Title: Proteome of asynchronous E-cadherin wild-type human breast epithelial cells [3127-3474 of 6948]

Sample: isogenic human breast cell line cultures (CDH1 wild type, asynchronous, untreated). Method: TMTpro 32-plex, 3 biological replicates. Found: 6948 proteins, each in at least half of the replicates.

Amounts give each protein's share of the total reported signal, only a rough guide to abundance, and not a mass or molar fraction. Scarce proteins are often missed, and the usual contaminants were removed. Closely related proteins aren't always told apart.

Gene	Accession	Protein name	Amount (ppm)
STIM1	Q13586	Stromal interaction molecule 1	99
PCID2	Q5JVF3	PCI domain-containing protein 2	99
EWSR1	Q01844	RNA-binding protein EWS	99
CBX8	Q9HC52	Chromobox protein homolog 8	99
PIGS	Q96S52	GPI-anchor transamidase component PIGS	99
ZNF644	Q9H582	Zinc finger protein 644	99
MOB1B	Q7L9L4	MOB kinase activator 1B	99
LEMD2	Q8NC56	LEM domain-containing protein 2	98
LUC7L	Q9NQ29	Putative RNA-binding protein Luc7-like 1	98
CYC1	P08574	Cytochrome c1, heme protein, mitochondrial	98
TXNRD2	Q9NNW7	Thioredoxin reductase 2, mitochondrial	98
STK26	Q9P289	Serine/threonine-protein kinase 26	98
GSTCD	Q8NEC7	Glutathione S-transferase C-terminal domain-containing protein	98
BPNT2	Q9NX62	Golgi-resident adenosine 3',5'-bisphosphate 3'-phosphatase	98
RABGGTB	P53611	Geranylgeranyl transferase type-2 subunit beta	98
MBNL1	Q9NR56	Muscleblind-like protein 1	98
HCCS	P53701	Holocytochrome c-type synthase	98
MRPS11	P82912	Small ribosomal subunit protein uS11m	98
ZC3H11A	O75152	Zinc finger CCCH domain-containing protein 11A	98
IKBIP	Q70UQ0	Inhibitor of nuclear factor kappa-B kinase-interacting protein	98
SUDS3	Q9H7L9	Sin3 histone deacetylase corepressor complex component SDS3	98
GOLM2	Q6P4E1	Protein GOLM2	98
TPRKB	Q9Y3C4	EKC/KEOPS complex subunit TPRKB	98
NOTCH1	P46531	Neurogenic locus notch homolog protein 1	98
ARL1	P40616	ADP-ribosylation factor-like protein 1	98
PAIP2	Q9BPZ3	Polyadenylate-binding protein-interacting protein 2	98
MRPS10	P82664	Small ribosomal subunit protein uS10m	98
RUFY2	Q8WXA3	RUN and FYVE domain-containing protein 2	98
POLA2	Q14181	DNA polymerase alpha subunit B	98
STAMBP	O95630	STAM-binding protein	98
C6orf132	Q5T0Z8	Uncharacterized protein C6orf132	98
SRFBP1	Q8NEF9	Serum response factor-binding protein 1	98
POP4	O95707	Ribonuclease P protein subunit p29	97
SRBD1	Q8N5C6	S1 RNA-binding domain-containing protein 1	97
IFIT1	P09914	Antiviral innate immune response effector IFIT1	97
CCDC51	Q96ER9	Mitochondrial potassium channel	97
VPS8	Q8N3P4	Vacuolar protein sorting-associated protein 8 homolog	97
MRPL47	Q9HD33	Large ribosomal subunit protein uL29m	97
EED	O75530	Polycomb protein EED	97
CEP192	Q8TEP8	Centrosomal protein of 192 kDa	97
SNRPA1	P09661	U2 small nuclear ribonucleoprotein A'	97
SF3B4	Q15427	Splicing factor 3B subunit 4	97
ZC2HC1A	Q96GY0	Zinc finger C2HC domain-containing protein 1A	97
ECE1	P42892	Endothelin-converting enzyme 1	97
RNASEH2A	O75792	Ribonuclease H2 subunit A	97
TTC39C	Q8N584	Tetratricopeptide repeat protein 39C	97
KRAS	P01116	GTPase KRas	97
POLD2	P49005	DNA polymerase delta subunit 2	97
KDM2A	Q9Y2K7	Lysine-specific demethylase 2A	97
COQ8B	Q96D53	Atypical kinase COQ8B, mitochondrial	97
PPM1B	O75688	Protein phosphatase 1B	97
NDUFA6	P56556	NADH dehydrogenase [ubiquinone] 1 alpha subcomplex subunit 6	97
TRMT61B	Q9BVS5	tRNA (adenine(58)-N(1))-methyltransferase, mitochondrial	97
MPST	P25325	3-mercaptopyruvate sulfurtransferase	97
YTHDF1	Q9BYJ9	YTH domain-containing family protein 1	97
GSK3A	P49840	Glycogen synthase kinase-3 alpha	97
SDCCAG8	Q86SQ7	Serologically defined colon cancer antigen 8	97
PTK7	Q13308	Inactive tyrosine-protein kinase 7	96
RALBP1	Q15311	RalA-binding protein 1	96
CDC23	Q9UJX2	Cell division cycle protein 23 homolog	96
TUT1	Q9H6E5	Speckle targeted PIP5K1A-regulated poly(A) polymerase	96
SIKE1	Q9BRV8	Suppressor of IKBKE 1	96
UQCRH	P07919	Cytochrome b-c1 complex subunit 6, mitochondrial	96
H2AZ1	P0C0S5	Histone H2A.Z	96
STAP2	Q9UGK3	Signal-transducing adaptor protein 2	96
NELFCD	Q8IXH7	Negative elongation factor C/D	96
GTPBP6	O43824	Putative GTP-binding protein 6	96
FLAD1	Q8NFF5	FAD synthase	96
LCMT2	O60294	tRNA wybutosine-synthesizing protein 4	96
RRP36	Q96EU6	Ribosomal RNA processing protein 36 homolog	96
OXA1L	Q15070	Mitochondrial inner membrane protein OXA1L	96
TRIR	Q9BQ61	Telomerase RNA component interacting RNase	96
PACS1	Q6VY07	Phosphofurin acidic cluster sorting protein 1	96
TRIM26	Q12899	Tripartite motif-containing protein 26	96
PLK1	P53350	Serine/threonine-protein kinase PLK1	96
VPS37A	Q8NEZ2	Vacuolar protein sorting-associated protein 37A	96
PSMG3	Q9BT73	Proteasome assembly chaperone 3	96
SHPK	Q9UHJ6	Sedoheptulokinase	96
RFC3	P40938	Replication factor C subunit 3	96
ZFYVE9	O95405	Zinc finger FYVE domain-containing protein 9	96
CSNK2B	P67870	Casein kinase II subunit beta	96
BCKDHB	P21953	2-oxoisovalerate dehydrogenase subunit beta, mitochondrial	96
ANKRD2	Q9GZV1	Ankyrin repeat domain-containing protein 2	96
AAMP	Q13685	Angio-associated migratory cell protein	95
APOOL	Q6UXV4	MICOS complex subunit MIC27	95
TSEN54	Q7Z6J9	tRNA-splicing endonuclease subunit Sen54	95
RHOT1	Q8IXI2	Mitochondrial Rho GTPase 1	95
FYCO1	Q9BQS8	FYVE and coiled-coil domain-containing protein 1	95
LPIN1	Q14693	Phosphatidate phosphatase LPIN1	95
CRBN	Q96SW2	Protein cereblon	95
ASAH1	Q13510	Acid ceramidase	95
DEF6	Q9H4E7	Differentially expressed in FDCP 6 homolog	95
CPNE2	Q96FN4	Copine-2	95
PARD3	Q8TEW0	Partitioning defective 3 homolog	95
SENP3	Q9H4L4	Sentrin-specific protease 3	95
ATP2C1	P98194	Calcium-transporting ATPase type 2C member 1	95
CHTF18	Q8WVB6	Chromosome transmission fidelity protein 18 homolog	95
SNAP29	O95721	Synaptosomal-associated protein 29	94
VPS26C	O14972	Vacuolar protein sorting-associated protein 26C	94
CTDP1	Q9Y5B0	RNA polymerase II subunit A C-terminal domain phosphatase	94
RAVER2	Q9HCJ3	Ribonucleoprotein PTB-binding 2	94
MIX23	Q4VC31	Protein MIX23	94
NOB1	Q9ULX3	RNA-binding protein NOB1	94
FOSL1	P15407	Fos-related antigen 1	94
AAR2	Q9Y312	Protein AAR2 homolog	94
LRRC41	Q15345	Leucine-rich repeat-containing protein 41	94
DBR1	Q9UK59	Lariat debranching enzyme	94
PPM1F	P49593	Protein phosphatase 1F	94
MBP	P02686	Myelin basic protein	94
DERPC	P0CG12	Decreased expression in renal and prostate cancer protein	94
SYNRG	Q9UMZ2	Synergin gamma	94
CDK7	P50613	Cyclin-dependent kinase 7	94
VPS13D	Q5THJ4	Intermembrane lipid transfer protein VPS13D	94
MAP3K4	Q9Y6R4	Mitogen-activated protein kinase kinase kinase 4	94
TSPAN14	Q8NG11	Tetraspanin-14	94
ATL1	Q8WXF7	Atlastin-1	94
ZNHIT6	Q9NWK9	Box C/D snoRNA protein 1	94
PPP2R5E	Q16537	Serine/threonine-protein phosphatase 2A 56 kDa regulatory subunit epsilon isoform	94
MLST8	Q9BVC4	Target of rapamycin complex subunit LST8	94
DECR2	Q9NUI1	Peroxisomal 2,4-dienoyl-CoA reductase [(3E)-enoyl-CoA-producing]	93
ITGB5	P18084	Integrin beta-5	93
AFAP1L2	Q8N4X5	Actin filament-associated protein 1-like 2	93
INPPL1	O15357	Phosphatidylinositol 3,4,5-trisphosphate 5-phosphatase 2	93
MRPS30	Q9NP92	Large ribosomal subunit protein mL65	93
GATB	O75879	Glutamyl-tRNA(Gln) amidotransferase subunit B, mitochondrial	93
CCNL1	Q9UK58	Cyclin-L1	93
LRATD2	Q96KN1	Protein LRATD2	93
ADD3	Q9UEY8	Gamma-adducin	93
FBXW9	Q5XUX1	F-box/WD repeat-containing protein 9	93
YRDC	Q86U90	Threonylcarbamoyl-AMP synthase	93
TANC2	Q9HCD6	Protein TANC2	93
NEPRO	Q6NW34	Nucleolus and neural progenitor protein	93
COQ9	O75208	Ubiquinone biosynthesis protein COQ9, mitochondrial	93
HMGCR	P04035	3-hydroxy-3-methylglutaryl-coenzyme A reductase	93
RB1CC1	Q8TDY2	RB1-inducible coiled-coil protein 1	93
PTDSS2	Q9BVG9	Phosphatidylserine synthase 2	93
SPAG7	O75391	Sperm-associated antigen 7	93
FAM98B	Q52LJ0	Protein FAM98B	93
TRAPPC13	A5PLN9	Trafficking protein particle complex subunit 13	93
RABEP1	Q15276	Rab GTPase-binding effector protein 1	92
MINDY3	Q9H8M7	Ubiquitin carboxyl-terminal hydrolase MINDY-3	92
RAB6D	Q53S08	Ras-related protein Rab-6D	92
IRF2BP1	Q8IU81	Interferon regulatory factor 2-binding protein 1	92
PPP1R14C	Q8TAE6	Protein phosphatase 1 regulatory subunit 14C	92
LRRC8E	Q6NSJ5	Volume-regulated anion channel subunit LRRC8E	92
DNAJA3	Q96EY1	DnaJ homolog subfamily A member 3, mitochondrial	92
DAB2IP	Q5VWQ8	Disabled homolog 2-interacting protein	92
C7orf25	Q9BPX7	UPF0415 protein C7orf25	92
RALB	P11234	Ras-related protein Ral-B	92
ARMC8	Q8IUR7	Armadillo repeat-containing protein 8	92
TAF15	Q92804	TATA-binding protein-associated factor 2N	92
SCLT1	Q96NL6	Sodium channel and clathrin linker 1	92
DRG2	P55039	Developmentally-regulated GTP-binding protein 2	92
STT3B	Q8TCJ2	Dolichyl-diphosphooligosaccharide--protein glycosyltransferase subunit STT3B	92
CHMP7	Q8WUX9	Charged multivesicular body protein 7	92
IKBKB	O14920	Inhibitor of nuclear factor kappa-B kinase subunit beta	92
COMMD4	Q9H0A8	COMM domain-containing protein 4	92
DOCK6	Q96HP0	Dedicator of cytokinesis protein 6	92
NSA2	O95478	Ribosome biogenesis protein NSA2 homolog	92
MRPL14	Q6P1L8	Large ribosomal subunit protein uL14m	92
GPCPD1	Q9NPB8	Glycerophosphocholine phosphodiesterase GPCPD1	92
IFT74	Q96LB3	Intraflagellar transport protein 74 homolog	92
PRR12	Q9ULL5	Proline-rich protein 12	92
CTDSPL2	Q05D32	CTD small phosphatase-like protein 2	92
KTI12	Q96EK9	Protein KTI12 homolog	92
ZNF326	Q5BKZ1	DBIRD complex subunit ZNF326	91
SDF4	Q9BRK5	45 kDa calcium-binding protein	91
NCEH1	Q6PIU2	Neutral cholesterol ester hydrolase 1	91
FKBP2	P26885	Peptidyl-prolyl cis-trans isomerase FKBP2	91
ADIRF	Q15847	Adipogenesis regulatory factor	91
NMI	Q13287	N-myc-interactor	91
MYG1	Q9HB07	MYG1 exonuclease	91
ATG4B	Q9Y4P1	Cysteine protease ATG4B	91
PIP4K2C	Q8TBX8	Phosphatidylinositol 5-phosphate 4-kinase type-2 gamma	91
TRAPPC10	P48553	Trafficking protein particle complex subunit 10	91
GCFC2	P16383	Intron Large complex component GCFC2	91
MKLN1	Q9UL63	Muskelin	91
BCL7A	Q4VC05	B-cell CLL/lymphoma 7 protein family member A	91
FKBP10	Q96AY3	Peptidyl-prolyl cis-trans isomerase FKBP10	91
INCENP	Q9NQS7	Inner centromere protein	91
PRKAB1	Q9Y478	5'-AMP-activated protein kinase subunit beta-1	91
IQGAP2	Q13576	Ras GTPase-activating-like protein IQGAP2	91
EHMT2	Q96KQ7	Histone-lysine N-methyltransferase EHMT2	91
ASMTL	O95671	Probable bifunctional dTTP/UTP pyrophosphatase/methyltransferase protein	91
NFATC2IP	Q8NCF5	NFATC2-interacting protein	91
ADI1	Q9BV57	Acireductone dioxygenase	91
TAB1	Q15750	TGF-beta-activated kinase 1 and MAP3K7-binding protein 1	91
NDUFS4	O43181	NADH dehydrogenase [ubiquinone] iron-sulfur protein 4, mitochondrial	91
RABEPK	Q7Z6M1	Rab9 effector protein with kelch motifs	90
TIMM13	Q9Y5L4	Mitochondrial import inner membrane translocase subunit Tim13	90
NDUFA5	Q16718	NADH dehydrogenase [ubiquinone] 1 alpha subcomplex subunit 5	90
MAPKAPK3	Q16644	MAP kinase-activated protein kinase 3	90
MGST3	O14880	Glutathione S-transferase 3, mitochondrial	90
RABGEF1	Q9UJ41	Rab5 GDP/GTP exchange factor	90
UBE2T	Q9NPD8	Ubiquitin-conjugating enzyme E2 T	90
ZC3H8	Q8N5P1	Zinc finger CCCH domain-containing protein 8	90
STK3	Q13188	Serine/threonine-protein kinase 3	90
SLBP	Q14493	Histone RNA hairpin-binding protein	90
UPF3B	Q9BZI7	Regulator of nonsense transcripts 3B	90
EDRF1	Q3B7T1	Erythroid differentiation-related factor 1	90
PHLDB2	Q86SQ0	Pleckstrin homology-like domain family B member 2	90
MRPS2	Q9Y399	Small ribosomal subunit protein uS2m	90
CAMKK2	Q96RR4	Calcium/calmodulin-dependent protein kinase kinase 2	90
QRSL1	Q9H0R6	Glutamyl-tRNA(Gln) amidotransferase subunit A, mitochondrial	90
SMG5	Q9UPR3	Nonsense-mediated mRNA decay factor SMG5	90
TMX1	Q9H3N1	Thioredoxin-related transmembrane protein 1	90
HECTD3	Q5T447	E3 ubiquitin-protein ligase HECTD3	90
CMTR1	Q8N1G2	Cap-specific mRNA (nucleoside-2'-O-)-methyltransferase 1	90
HIRA	P54198	Protein HIRA	90
KLF5	Q13887	Krueppel-like factor 5	90
DOHH	Q9BU89	Deoxyhypusine hydroxylase	90
CPVL	Q9H3G5	Probable serine carboxypeptidase CPVL	89
TRADD	Q15628	Tumor necrosis factor receptor type 1-associated DEATH domain protein	89
ZNRD2	O60232	Protein ZNRD2	89
PI4K2A	Q9BTU6	Phosphatidylinositol 4-kinase type 2-alpha	89
DDX59	Q5T1V6	Probable ATP-dependent RNA helicase DDX59	89
AAGAB	Q6PD74	Alpha- and gamma-adaptin-binding protein p34	89
MTMR3	Q13615	Phosphatidylinositol-3,5-bisphosphate 3-phosphatase MTMR3	89
TRIP10	Q15642	Cdc42-interacting protein 4	89
ARHGAP29	Q52LW3	Rho GTPase-activating protein 29	89
UBFD1	O14562	Ubiquitin domain-containing protein UBFD1	89
HDDC2	Q7Z4H3	5'-deoxynucleotidase HDDC2	89
CDH1	P12830	Cadherin-1	89
KIAA0319L	Q8IZA0	Dyslexia-associated protein KIAA0319-like protein	89
PLXNB1	O43157	Plexin-B1	89
RAB13	P51153	Ras-related protein Rab-13	89
ATG2B	Q96BY7	Autophagy-related protein 2 homolog B	89
PKMYT1	Q99640	Membrane-associated tyrosine- and threonine-specific cdc2-inhibitory kinase	89
NME7	Q9Y5B8	Nucleoside diphosphate kinase homolog 7	89
C1orf174	Q8IYL3	UPF0688 protein C1orf174	89
DGLUCY	Q7Z3D6	D-glutamate cyclase, mitochondrial	89
PCF11	O94913	Pre-mRNA cleavage complex 2 protein Pcf11	89
KIFAP3	Q92845	Kinesin-associated protein 3	89
SFXN3	Q9BWM7	Sideroflexin-3	89
PDIA5	Q14554	Protein disulfide-isomerase A5	89
RAVER1	Q8IY67	Ribonucleoprotein PTB-binding 1	89
LPIN3	Q9BQK8	Phosphatidate phosphatase LPIN3	89
GLYR1	Q49A26	Cytokine-like nuclear factor N-PAC	89
FAM98A	Q8NCA5	Protein FAM98A	88
RMND5A	Q9H871	E3 ubiquitin-protein transferase RMND5A	88
GPX4	P36969	Phospholipid hydroperoxide glutathione peroxidase GPX4	88
IPO8	O15397	Importin-8	88
AAK1	Q2M2I8	AP2-associated protein kinase 1	88
SLC25A19	Q9HC21	Mitochondrial thiamine pyrophosphate carrier	88
NADK2	Q4G0N4	NAD kinase 2, mitochondrial	88
POLR3H	Q9Y535	DNA-directed RNA polymerase III subunit RPC8	88
CTNNA2	P26232	Catenin alpha-2	88
DNAJC8	O75937	DnaJ homolog subfamily C member 8	88
CCNL2	Q96S94	Cyclin-L2	88
ILK	Q13418	Scaffold protein ILK	88
SYNJ2BP	P57105	Synaptojanin-2-binding protein	88
UBR1	Q8IWV7	E3 ubiquitin-protein ligase UBR1	88
SAP30BP	Q9UHR5	SAP30-binding protein	88
CDK9	P50750	Cyclin-dependent kinase 9	88
ZMYND8	Q9ULU4	MYND-type zinc finger-containing chromatin reader ZMYND8	88
RBM22	Q9NW64	Pre-mRNA-splicing factor RBM22	88
NCDN	Q9UBB6	Neurochondrin	88
PPP1R14B	Q96C90	Protein phosphatase 1 regulatory subunit 14B	88
SDF2	Q99470	Stromal cell-derived factor 2	88
ABHD10	Q9NUJ1	Palmitoyl-protein thioesterase ABHD10, mitochondrial	88
RRP1	P56182	Ribosomal RNA processing protein 1 homolog A	87
AMFR	Q9UKV5	E3 ubiquitin-protein ligase AMFR	87
ZNFX1	Q9P2E3	NFX1-type zinc finger-containing protein 1	87
NCOA5	Q9HCD5	Nuclear receptor coactivator 5	87
INTS2	Q9H0H0	Integrator complex subunit 2	87
POLE	Q07864	DNA polymerase epsilon catalytic subunit A	87
METTL14	Q9HCE5	N(6)-adenosine-methyltransferase non-catalytic subunit METTL14	87
TONSL	Q96HA7	Tonsoku-like protein	87
RIOX2	Q8IUF8	Ribosomal oxygenase 2	87
FAT2	Q9NYQ8	Protocadherin Fat 2	87
ARMC6	Q6NXE6	Armadillo repeat-containing protein 6	87
LMF2	Q9BU23	Lipase maturation factor 2	87
EMG1	Q92979	Ribosomal RNA small subunit methyltransferase NEP1	87
MOCS2	O96007	Molybdopterin synthase catalytic subunit	87
MTM1	Q13496	Myotubularin	87
PPM1A	P35813	Protein phosphatase 1A	87
POLR2H	P52434	DNA-directed RNA polymerases I, II, and III subunit RPABC3	87
UBE2S	Q16763	Ubiquitin-conjugating enzyme E2 S	87
SMG7	Q92540	Nonsense-mediated mRNA decay factor SMG7	87
BUD31	P41223	Protein BUD31 homolog	87
GLE1	Q53GS7	mRNA export factor GLE1	87
SNRPB2	P08579	U2 small nuclear ribonucleoprotein B''	87
NRDE2	Q9H7Z3	Nuclear exosome regulator NRDE2	87
VSNL1	P62760	Visinin-like protein 1	87
HTATIP2	Q9BUP3	Protein HTATIP2	86
AFTPH	Q6ULP2	Aftiphilin	86
PHF10	Q8WUB8	PHD finger protein 10	86
KLHDC4	Q8TBB5	Kelch domain-containing protein 4	86
RNASEH2C	Q8TDP1	Ribonuclease H2 subunit C	86
RTTN	Q86VV8	Rotatin	86
NDUFAF1	Q9Y375	Complex I intermediate-associated protein 30, mitochondrial	86
ATP5ME	P56385	ATP synthase F(0) complex subunit e, mitochondrial	86
FDXR	P22570	NADPH:adrenodoxin oxidoreductase, mitochondrial	86
KBTBD7	Q8WVZ9	Kelch repeat and BTB domain-containing protein 7	86
APAF1	O14727	Apoptotic protease-activating factor 1	86
RPP40	O75818	Ribonuclease P protein subunit p40	86
CA13	Q8N1Q1	Carbonic anhydrase 13	86
PTPN2	P17706	Tyrosine-protein phosphatase non-receptor type 2	86
CMTR2	Q8IYT2	Cap-specific mRNA (nucleoside-2'-O-)-methyltransferase 2	86
UBXN1	Q04323	UBX domain-containing protein 1	86
MRPS18B	Q9Y676	Small ribosomal subunit protein mS40	86
MT-ND4	P03905	NADH-ubiquinone oxidoreductase chain 4	86
GOLIM4	O00461	Golgi integral membrane protein 4	86
GNB2	P62879	Guanine nucleotide-binding protein G(I)/G(S)/G(T) subunit beta-2	86
MBOAT7	Q96N66	Membrane-bound acylglycerophosphatidylinositol O-acyltransferase MBOAT7	86
ARHGAP45	Q92619	Rho GTPase-activating protein 45	86
PDCL3	Q9H2J4	Phosducin-like protein 3	86
WDR48	Q8TAF3	WD repeat-containing protein 48	85
COPS7A	Q9UBW8	COP9 signalosome complex subunit 7a	85
LIMD1	Q9UGP4	LIM domain-containing protein 1	85
POLR1E	Q9GZS1	DNA-directed RNA polymerase I subunit RPA49	85
ZNF512B	Q96KM6	Zinc finger protein 512B	85
KIF22	Q14807	Kinesin-like protein KIF22	85
PPP6R2	O75170	Serine/threonine-protein phosphatase 6 regulatory subunit 2	85
GNPDA2	Q8TDQ7	Glucosamine-6-phosphate deaminase 2	85
ERAP1	Q9NZ08	Endoplasmic reticulum aminopeptidase 1	85
ARHGAP12	Q8IWW6	Rho GTPase-activating protein 12	85
PDE4D	Q08499	3',5'-cyclic-AMP phosphodiesterase 4D	85
TANK	Q92844	TRAF family member-associated NF-kappa-B activator	85
TOPBP1	Q92547	DNA topoisomerase 2-binding protein 1	85
MRTFA	Q969V6	Myocardin-related transcription factor A	85
TPM3	P06753	Tropomyosin alpha-3 chain	85
PTPRK	Q15262	Receptor-type tyrosine-protein phosphatase kappa	85
MRPL45	Q9BRJ2	Large ribosomal subunit protein mL45	85
HSPA2	P54652	Heat shock-related 70 kDa protein 2	85
LGALSL	Q3ZCW2	Galectin-related protein	85
TOE1	Q96GM8	Target of EGR1 protein 1	85
WAC	Q9BTA9	WW domain-containing adapter protein with coiled-coil	85
ORC4	O43929	Origin recognition complex subunit 4	85
ISG20L2	Q9H9L3	Interferon-stimulated 20 kDa exonuclease-like 2	85
MRPL3	P09001	Large ribosomal subunit protein uL3m	85
CBX5	P45973	Chromobox protein homolog 5	85
NR2C2	P49116	Nuclear receptor subfamily 2 group C member 2	84
RRP15	Q9Y3B9	RRP15-like protein	84
MAP7D3	Q8IWC1	MAP7 domain-containing protein 3	84
HEATR6	Q6AI08	HEAT repeat-containing protein 6	84
TIMM10	P62072	Mitochondrial import inner membrane translocase subunit Tim10	84
NDUFS8	O00217	NADH dehydrogenase [ubiquinone] iron-sulfur protein 8, mitochondrial	84
ALDH6A1	Q02252	Methylmalonate-semialdehyde/malonate-semialdehyde dehydrogenase [acylating], mitochondrial	84
SLC38A10	Q9HBR0	Solute carrier family 38 member 10	84
BORCS6	Q96GS4	BLOC-1-related complex subunit 6	84
ACTBL2	Q562R1	Beta-actin-like protein 2	84
SLC7A6OS	Q96CW6	Probable RNA polymerase II nuclear localization protein SLC7A6OS	84
PARG	Q86W56	Poly(ADP-ribose) glycohydrolase	84
CLYBL	Q8N0X4	Citramalyl-CoA lyase, mitochondrial	84
HIP1	O00291	Huntingtin-interacting protein 1	84
RBL1	P28749	Retinoblastoma-like protein 1	84
MTA3	Q9BTC8	Metastasis-associated protein MTA3	84